== Proteins identified in crosslinked mitochondria isolated from human K-562 cells [1-157 of 3141] ==

Mitochondria were isolated from the human chronic myeloid leukaemia cell line K-562 and treated with disuccinimidyl suberate (DSS), a lysine-reactive crosslinker that covalently joins residues lying close together in folded proteins and complexes. The material was digested with trypsin alone or with a second protease and fractionated by cation exchange and size exclusion before mass spectrometry. The proteins here come from a search for ordinary, non-crosslinked peptides across these fractions, which shows what the preparation contained.

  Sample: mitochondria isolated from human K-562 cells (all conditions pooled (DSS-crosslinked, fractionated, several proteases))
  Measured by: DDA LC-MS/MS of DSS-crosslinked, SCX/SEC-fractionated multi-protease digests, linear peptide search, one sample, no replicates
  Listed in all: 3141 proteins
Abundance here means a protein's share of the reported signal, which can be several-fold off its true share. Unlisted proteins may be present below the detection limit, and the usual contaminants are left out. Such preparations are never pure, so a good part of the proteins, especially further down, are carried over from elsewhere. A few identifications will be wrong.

ATP synthase F(1) complex subunit alpha, mitochondrial (ATP5F1A): 9.2%, usual location: mitochondrion and cell membrane; ATP synthase F(1) complex subunit beta, mitochondrial (ATP5F1B): 3.7%, usual location: mitochondrion; Malate dehydrogenase, mitochondrial (MDH2): 2.7%, usual location: mitochondrion; 60 kDa heat shock protein, mitochondrial (HSPD1): 2.6%, usual location: mitochondrion; Leucine-rich PPR motif-containing protein, mitochondrial (LRPPRC): 2%, usual location: mitochondrion and nucleus; Endoplasmin (HSP90B1): 2%, usual location: endoplasmic reticulum and sarcoplasmic reticulum lumen; Prohibitin-2 (PHB2): 1.6%, usual location: mitochondrion and cytoplasm; Non-selective voltage-gated ion channel VDAC1 (VDAC1): 1.6%, usual location: mitochondrion and cell membrane; ATPase family AAA domain-containing protein 3A (ATAD3A): 1.5%, usual location: mitochondrion; Non-selective voltage-gated ion channel VDAC2 (VDAC2): 1.5%, usual location: mitochondrion and membrane; 10 kDa heat shock protein, mitochondrial (HSPE1): 1.3%, usual location: mitochondrion; Neutral alpha-glucosidase AB (GANAB): 1.2%, usual location: endoplasmic reticulum and Golgi; MICOS complex subunit MIC60 (IMMT): 1.1%, usual location: mitochondrion; Aspartate aminotransferase, mitochondrial (GOT2): 1.1%, usual location: mitochondrion and cell membrane; Protein disulfide-isomerase A3 (PDIA3): 1.1%, usual location: endoplasmic reticulum and melanosome; Stress-70 protein, mitochondrial (HSPA9): 1%, usual location: mitochondrion and nucleus; Endoplasmic reticulum chaperone BiP (HSPA5): 0.99%, usual location: endoplasmic reticulum and melanosome.
Actin, cytoplasmic 2 (ACTG1/ACTB): 0.96%, usual location: cytoplasm and cytoskeleton; Glutamate dehydrogenase 1, mitochondrial (GLUD1): 0.94%, usual location: mitochondrion and endoplasmic reticulum; Trifunctional enzyme subunit alpha, mitochondrial (HADHA): 0.9%, usual location: mitochondrion; ATP synthase peripheral stalk subunit OSCP, mitochondrial (ATP5PO): 0.88%, usual location: mitochondrion; Calnexin (CANX): 0.79%, usual location: endoplasmic reticulum and mitochondrion; Cytochrome b-c1 complex subunit 1, mitochondrial (UQCRC1): 0.78%, usual location: mitochondrion; Protein disulfide-isomerase A6 (PDIA6): 0.72%, usual location: endoplasmic reticulum and cell membrane; Cytochrome c oxidase subunit 5A, mitochondrial (COX5A): 0.7%, usual location: mitochondrion; Citrate synthase, mitochondrial (CS): 0.69%, usual location: mitochondrion; Protein disulfide-isomerase (P4HB): 0.69%, usual location: endoplasmic reticulum and melanosome; Trifunctional enzyme subunit beta, mitochondrial (HADHB): 0.65%, usual location: mitochondrion and endoplasmic reticulum; Serine hydroxymethyltransferase, mitochondrial (SHMT2): 0.63%, usual location: mitochondrion and cytoplasm; Apoptosis-inducing factor 1, mitochondrial (AIFM1): 0.61%, usual location: mitochondrion and cytoplasm; Elongation factor Tu, mitochondrial (TUFM): 0.6%, usual location: mitochondrion; Calreticulin (CALR): 0.55%, usual location: endoplasmic reticulum and cytoplasm; ADP/ATP translocase 2 (SLC25A5): 0.52%, usual location: mitochondrion and membrane; Fumarate hydratase, mitochondrial (FH): 0.5%, usual location: mitochondrion and cytoplasm.
Dihydrolipoyl dehydrogenase, mitochondrial (DLD): 0.49%, usual location: mitochondrion and nucleus; Acetyl-CoA acetyltransferase, mitochondrial (ACAT1): 0.48%, usual location: mitochondrion; Aldehyde dehydrogenase X, mitochondrial (ALDH1B1): 0.47%, usual location: mitochondrion; Thioredoxin-dependent peroxide reductase, mitochondrial (PRDX3): 0.46%, usual location: mitochondrion and cytoplasm; Protein disulfide-isomerase A4 (PDIA4): 0.41%, usual location: endoplasmic reticulum and melanosome; NADH dehydrogenase [ubiquinone] 1 beta subcomplex subunit 10 (NDUFB10): 0.4%, usual location: mitochondrion; Amino acid transporter heavy chain SLC3A2 (SLC3A2): 0.4%, usual location: apical cell membrane and cell membrane; Cytochrome b-c1 complex subunit 2, mitochondrial (UQCRC2): 0.38%, usual location: mitochondrion; ATPase family AAA domain-containing protein 3B (ATAD3B): 0.37%, usual location: mitochondrion; Peroxiredoxin-4 (PRDX4): 0.37%, usual location: cytoplasm and endoplasmic reticulum; Electron transfer flavoprotein subunit beta (ETFB): 0.36%, usual location: mitochondrion; Medium-chain specific acyl-CoA dehydrogenase, mitochondrial (ACADM): 0.36%, usual location: mitochondrion; Heat shock protein 75 kDa, mitochondrial (TRAP1): 0.35%, usual location: mitochondrion; Adenylate kinase 2, mitochondrial (AK2): 0.35%, usual location: mitochondrion; Cytochrome c oxidase subunit 2 (MT-CO2): 0.35%, usual location: mitochondrion; Succinate dehydrogenase [ubiquinone] flavoprotein subunit, mitochondrial (SDHA): 0.34%, usual location: mitochondrion; Dolichyl-diphosphooligosaccharide--protein glycosyltransferase subunit 1 (RPN1): 0.34%, usual location: endoplasmic reticulum and melanosome.
Serine/threonine-protein phosphatase PGAM5, mitochondrial (PGAM5): 0.33%, usual location: mitochondrion; Stomatin-like protein 2, mitochondrial (STOML2): 0.33%, usual location: cell membrane and mitochondrion; ATP synthase F(1) complex subunit gamma, mitochondrial (ATP5F1C): 0.32%, usual location: mitochondrion; Catalase (CAT): 0.32%, usual location: peroxisome; Ferrochelatase, mitochondrial (FECH): 0.3%, usual location: mitochondrion; Histone H4 (H4C1): 0.29%, usual location: nucleus and chromosome; Catechol O-methyltransferase (COMT): 0.29%, usual location: cytoplasm and cell membrane; Single-stranded DNA-binding protein, mitochondrial (SSBP1): 0.27%, usual location: mitochondrion; Succinate dehydrogenase [ubiquinone] iron-sulfur subunit, mitochondrial (SDHB): 0.27%, usual location: mitochondrion; Lon protease homolog, mitochondrial (LONP1): 0.27%, usual location: mitochondrion; Solute carrier family 25 member 3 (SLC25A3): 0.27%, usual location: mitochondrion; NAD(P) transhydrogenase, mitochondrial (NNT): 0.26%, usual location: mitochondrion; Aconitate hydratase, mitochondrial (ACO2): 0.26%, usual location: mitochondrion; Prohibitin 1 (PHB1): 0.26%, usual location: mitochondrion and nucleus; Electron transfer flavoprotein subunit alpha, mitochondrial (ETFA): 0.25%, usual location: mitochondrion; Peroxiredoxin-5, mitochondrial (PRDX5): 0.25%, usual location: mitochondrion and cytoplasm; Delta-1-pyrroline-5-carboxylate synthase (ALDH18A1): 0.25%, usual location: mitochondrion.
2,4-dienoyl-CoA reductase [(3E)-enoyl-CoA-producing], mitochondrial (DECR1): 0.25%, usual location: mitochondrion; Mitochondrial import receptor subunit TOM70 (TOMM70): 0.24%, usual location: mitochondrion; Cytochrome c oxidase subunit 6A1, mitochondrial (COX6A1): 0.24%, usual location: mitochondrion; G-rich sequence factor 1 (GRSF1): 0.24%, usual location: mitochondrion and cytoplasm; NADH dehydrogenase [ubiquinone] 1 alpha subcomplex subunit 5 (NDUFA5): 0.23%, usual location: mitochondrion; Band 4.1-like protein 2 (EPB41L2): 0.23%, usual location: cytoplasm and cytoskeleton; ATP-dependent RNA helicase DHX30 (DHX30): 0.23%, usual location: cytoplasm and mitochondrion; Synaptic vesicle membrane protein VAT-1 homolog (VAT1): 0.23%, usual location: cytoplasm and mitochondrion; ATP synthase F(0) complex subunit g, mitochondrial (ATP5MG): 0.23%, usual location: mitochondrion; Dolichyl-diphosphooligosaccharide--protein glycosyltransferase subunit 2 (RPN2): 0.22%, usual location: endoplasmic reticulum; Heat shock cognate 71 kDa protein (HSPA8): 0.22%, usual location: cytoplasm and melanosome; Pyrroline-5-carboxylate reductase 2 (PYCR2): 0.22%, usual location: cytoplasm and mitochondrion; Tripeptidyl-peptidase 1 (TPP1): 0.21%, usual location: lysosome and melanosome; Sideroflexin-1 (SFXN1): 0.21%, usual location: mitochondrion; Cytochrome b-c1 complex subunit 7 (UQCRB): 0.21%, usual location: mitochondrion; Adenylate kinase 4, mitochondrial (AK4): 0.2%, usual location: mitochondrion; Mitochondrial proton/calcium exchanger protein (LETM1): 0.19%, usual location: mitochondrion.
Pyrroline-5-carboxylate reductase 1, mitochondrial (PYCR1): 0.19%, usual location: mitochondrion; Phosphoenolpyruvate carboxykinase [GTP], mitochondrial (PCK2): 0.19%, usual location: mitochondrion; Elongation factor Ts, mitochondrial (TSFM): 0.19%, usual location: mitochondrion; NADH dehydrogenase [ubiquinone] 1 alpha subcomplex subunit 13 (NDUFA13): 0.18%, usual location: mitochondrion and nucleus; NADH-ubiquinone oxidoreductase 75 kDa subunit, mitochondrial (NDUFS1): 0.18%, usual location: mitochondrion; NADH dehydrogenase [ubiquinone] iron-sulfur protein 2, mitochondrial (NDUFS2): 0.18%, usual location: mitochondrion; Polyribonucleotide nucleotidyltransferase 1, mitochondrial (PNPT1): 0.17%, usual location: cytoplasm and mitochondrion; GrpE protein homolog 1, mitochondrial (GRPEL1): 0.17%, usual location: mitochondrion; Hypoxia up-regulated protein 1 (HYOU1): 0.17%, usual location: endoplasmic reticulum; ATP synthase peripheral stalk subunit d, mitochondrial (ATP5PD): 0.17%, usual location: mitochondrion; Dihydrolipoyllysine-residue acetyltransferase component of pyruvate dehydrogenase complex, mitochondrial (DLAT): 0.16%, usual location: mitochondrion; Glutaryl-CoA dehydrogenase, mitochondrial (GCDH): 0.16%, usual location: mitochondrion; ADP/ATP translocase 3 (SLC25A6): 0.16%, usual location: mitochondrion and membrane; Mitochondrial-processing peptidase subunit beta (PMPCB): 0.16%, usual location: mitochondrion; Dynamin-like GTPase OPA1, mitochondrial (OPA1): 0.16%, usual location: mitochondrion; NAD-dependent malic enzyme, mitochondrial (ME2): 0.16%, usual location: mitochondrion; Leucine-rich repeat-containing protein 59 (LRRC59): 0.16%, usual location: microsome membrane and endoplasmic reticulum.
Large ribosomal subunit protein mL50 (MRPL50): 0.16%, usual location: mitochondrion; Sarcoplasmic/endoplasmic reticulum calcium ATPase 2 (ATP2A2): 0.16%, usual location: endoplasmic reticulum and sarcoplasmic reticulum membrane; Cytochrome c oxidase subunit 4 isoform 1, mitochondrial (COX4I1): 0.15%, usual location: mitochondrion; Non-selective voltage-gated ion channel VDAC3 (VDAC3): 0.15%, usual location: mitochondrion and membrane; Peroxisomal multifunctional enzyme type 2 (HSD17B4): 0.15%, usual location: peroxisome; Endoplasmic reticulum resident protein 44 (ERP44): 0.15%, usual location: endoplasmic reticulum; Hydroxyacyl-coenzyme A dehydrogenase, mitochondrial (HADH): 0.14%, usual location: mitochondrion; Succinate--CoA ligase [GDP-forming] subunit beta, mitochondrial (SUCLG2): 0.14%, usual location: mitochondrion; Methylcrotonoyl-CoA carboxylase beta chain, mitochondrial (MCCC2): 0.14%, usual location: mitochondrion; Mitochondrial import receptor subunit TOM40 homolog (TOMM40): 0.14%, usual location: mitochondrion; Large ribosomal subunit protein uL11m (MRPL11): 0.14%, usual location: mitochondrion; Glutamate dehydrogenase 2, mitochondrial (GLUD2): 0.14%, usual location: mitochondrion; Bifunctional methylenetetrahydrofolate dehydrogenase/cyclohydrolase, mitochondrial (MTHFD2): 0.14%, usual location: mitochondrion; Ras-related protein Rap-1b (RAP1B/RAP1BL): 0.13%, usual location: cell membrane and cytoplasm; Tubulin beta-4B chain (TUBB4B/TUBB2B): 0.13%, usual location: cytoplasm and cytoskeleton; Enoyl-CoA hydratase, mitochondrial (ECHS1): 0.13%, usual location: mitochondrion; Cytochrome b-c1 complex subunit Rieske, mitochondrial (UQCRFS1/UQCRFS1P1): 0.13%, usual location: mitochondrion.
55 kDa erythrocyte membrane protein (MPP1): 0.13%, usual location: cell membrane and cell projection; Mitochondrial inner membrane m-AAA protease component AFG3L2 (AFG3L2): 0.13%, usual location: mitochondrion; ATP synthase F(0) complex subunit f, mitochondrial (ATP5MF): 0.13%, usual location: mitochondrion; Polymerase delta-interacting protein 2 (POLDIP2): 0.13%, usual location: mitochondrion and nucleus; Sodium/potassium-transporting ATPase subunit alpha-1 (ATP1A1): 0.12%, usual location: cell membrane and basolateral cell membrane; Annexin A2 (ANXA2/ANXA2P2): 0.12%, usual location: secreted and extracellular space; NADPH:adrenodoxin oxidoreductase, mitochondrial (FDXR): 0.12%, usual location: mitochondrion; NADH dehydrogenase [ubiquinone] 1 alpha subcomplex subunit 9, mitochondrial (NDUFA9): 0.12%, usual location: mitochondrion; Small ribosomal subunit protein bS16m (MRPS16): 0.12%, usual location: mitochondrion; Small ribosomal subunit protein uS9m (MRPS9): 0.12%, usual location: mitochondrion; Isoleucine--tRNA ligase, mitochondrial (IARS2): 0.12%, usual location: mitochondrion; Alkyldihydroxyacetonephosphate synthase, peroxisomal (AGPS): 0.12%, usual location: peroxisome; Mitochondrial-processing peptidase subunit alpha (PMPCA): 0.12%, usual location: mitochondrion; Acyl-coenzyme A synthetase ACSM3, mitochondrial (ACSM3): 0.12%, usual location: mitochondrion; Monofunctional C1-tetrahydrofolate synthase, mitochondrial (MTHFD1L): 0.12%, usual location: mitochondrion; 3-ketoacyl-CoA thiolase, mitochondrial (ACAA2): 0.12%, usual location: mitochondrion; Succinate--CoA ligase [ADP/GDP-forming] subunit alpha, mitochondrial (SUCLG1): 0.12%, usual location: mitochondrion.
NADH dehydrogenase [ubiquinone] 1 alpha subcomplex assembly factor 4 (NDUFAF4): 0.12%, usual location: mitochondrion and membrane; Mitochondrial carrier homolog 2 (MTCH2): 0.12%, usual location: mitochondrion; Large ribosomal subunit protein mL39 (MRPL39): 0.11%, usual location: mitochondrion; Large ribosomal subunit protein bL28m (MRPL28): 0.11%, usual location: mitochondrion; Histone H3.2 (H3C15/H3C1/H3-4): 0.11%, usual location: nucleus and chromosome; Transitional endoplasmic reticulum ATPase (VCP): 0.11%, usual location: cytoplasm and cytosol; Cytosol aminopeptidase (LAP3): 0.11%, usual location: cytoplasm; ATP-dependent clpX-like chaperone, mitochondrial (CLPX): 0.11%, usual location: mitochondrion; Small ribosomal subunit protein mS22 (MRPS22): 0.11%, usual location: mitochondrion; Large ribosomal subunit protein mL46 (MRPL46): 0.11%, usual location: mitochondrion; Translational activator of cytochrome c oxidase 1 (TACO1): 0.11%, usual location: mitochondrion; 2-oxoglutarate dehydrogenase complex component E1 (OGDH): 0.11%, usual location: mitochondrion and nucleus; ATP synthase peripheral stalk subunit b, mitochondrial (ATP5PB): 0.11%, usual location: mitochondrion; Tubulin beta chain (TUBB): 0.11%, usual location: cytoplasm and cytoskeleton; Serpin H1 (SERPINH1): 0.1%, usual location: endoplasmic reticulum; tRNA methyltransferase 10 homolog C (TRMT10C): 0.1%, usual location: mitochondrion; Isocitrate dehydrogenase [NAD] subunit alpha, mitochondrial (IDH3A): 0.1%, usual location: mitochondrion.
Peptidyl-prolyl cis-trans isomerase B (PPIB): 0.1%, usual location: virion and endoplasmic reticulum; Flotillin-2 (FLOT2): 0.1%, usual location: cell membrane and membrane; Alpha-enolase (ENO1): 0.1%, usual location: cytoplasm and cell membrane; Thioredoxin domain-containing protein 12 (TXNDC12): 0.1%, usual location: endoplasmic reticulum.

ATP synthase F1 subunits alpha and beta lead the list, followed by matrix enzymes such as malate dehydrogenase and the HSP60–HSP10 chaperonin, along with outer membrane VDAC channels and inner membrane proteins such as prohibitin-2 and MIC60. Endoplasmic reticulum proteins, including endoplasmin, BiP, calnexin, calreticulin and several protein disulfide-isomerases, rank high too, so this mitochondrial preparation carries substantial ER material. Crosslinking and fractionation can also skew how well individual proteins are recovered as linear peptides.